Burkholderia cenocepacia BCAL0765 – Exported protein

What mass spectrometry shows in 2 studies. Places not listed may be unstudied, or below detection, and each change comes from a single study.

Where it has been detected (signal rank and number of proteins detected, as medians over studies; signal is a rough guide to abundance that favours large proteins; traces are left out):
  cultured cells; rank 340 of 2200 (2 studies, 280 to 400)

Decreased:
  Burkholderia cenocepacia K56-2 whole cells grown in LB; OGC deletion vs wild type: 1.7-fold (n=5)
  Burkholderia cenocepacia K56-2 whole cells grown in LB; pglL and OGC double deletion vs wild type: 1.6-fold (n=5)